## hphd-1 Hydroxyacid-oxoacid transhydrogenase, mitochondrial in Caenorhabditis elegans [Q9U2M4]

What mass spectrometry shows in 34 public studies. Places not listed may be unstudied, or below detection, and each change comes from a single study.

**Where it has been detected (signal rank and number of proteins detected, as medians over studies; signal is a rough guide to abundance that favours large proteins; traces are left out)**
- intestine	#71 of 2100 (1 study)
- whole animal	#170 of 4700 (4 studies, 120 to 210)
- whole organism	#170 of 4100 (6 studies, 65 to 250)
- gravid adult	#190 of 3400 (1 study)
- whole body	#260 of 4700 (11 studies, middle half 210 to 400)
- whole worm	#230 of 1400 (1 study)
- young adult	#340 of 3000 (4 studies, 140 to 880)
- adult worm	#350 of 2100 (1 study)
- L4 larva	#510 of 3800 (2 studies, 240 to 780)
- gonad	#510 of 2500 (1 study)
- larva	#660 of 3300 (1 study)
- dauer larva	#820 of 3100 (1 study)

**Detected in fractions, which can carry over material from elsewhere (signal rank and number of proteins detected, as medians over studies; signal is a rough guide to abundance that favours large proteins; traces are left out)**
- whole-animal lysate, soluble fraction	#110 of 4000 (1 study)
- whole animal, insoluble fraction	#200 of 3900 (1 study)
- L4 larva, mitochondria	#680 of 5900 (1 study)
- whole-animal lysate, insoluble fraction	#520 of 2700 (1 study)
- whole animal, polysomes	#770 of 2900 (1 study)

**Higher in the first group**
- insoluble fraction of lysate from non-synchronized hsp-17 deletion Caenorhabditis elegans heated at 37 °C; added Sip1 vs no added chaperone: 4.2× (n=4)

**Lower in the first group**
- single whole adult Caenorhabditis elegans worms; adult day 10 vs adult day 1: 3.6× (n=10)
- single whole adult Caenorhabditis elegans worms; adult day 10 vs adult day 5: 4.2× (n=10)
- insoluble protein aggregates from Caenorhabditis elegans; day 6 vs day 0, wild type: 2.4× (n=3)
- whole Caenorhabditis elegans worms; ufd-3 mutant vs wild type: 1.9× (n=3)
- whole adult C. elegans worms; day 5 vs day 1 of adulthood, wild type: 1.6× (n=4)
- whole adult C. elegans worms; day 15 vs day 1 of adulthood, wild type: 4.5× (n=4)
- whole adult Caenorhabditis elegans worms fed E. coli HT115; tif-1A RNAi vs control RNAi at adult day 12: 2.4× (n=5)
- whole adult Caenorhabditis elegans worms fed E. coli HT115; ncl-1 RNAi vs control RNAi at adult day 2: 2.1× (n=5)
- whole adult Caenorhabditis elegans worms fed E. coli HT115; ncl-1 RNAi vs control RNAi at adult day 6: 2.3× (n=5)
- whole adult Caenorhabditis elegans worms fed E. coli HT115; ncl-1 RNAi vs control RNAi at adult day 12: 2.2× (n=5)
- whole adult Caenorhabditis elegans npr-8 mutant worms; Pseudomonas aeruginosa PA14 infection vs E. coli OP50 in npr-8 mutant worms: 3× (n=5)
- whole 4-day-old adult Caenorhabditis elegans EG1285 unc-47p::GFP GABAergic reporter worms; 200 µg/mL silica nanoparticles vs water mock control: 1.7× (n=6)

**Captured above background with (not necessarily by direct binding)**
- GFP-Trap pull-downs from Caenorhabditis elegans; GCN-1 pull-down vs N2 control: quantified only in GCN-1 IP (n=3)
- anti-RFP pull-downs from gravid adult Caenorhabditis elegans; mCherry::DRSH-1 pull-down vs wild-type control pull-down: 2.2× (n=4)

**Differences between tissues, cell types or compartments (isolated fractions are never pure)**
- Caenorhabditis elegans; gonad vs intestine, single-worm tissue: 14× lower (n=6)
- Caenorhabditis elegans; gonad vs intestine, tissue pooled from five worms: 26× lower (n=4)
- Caenorhabditis elegans; gonad vs intestine: 47× lower (n=3)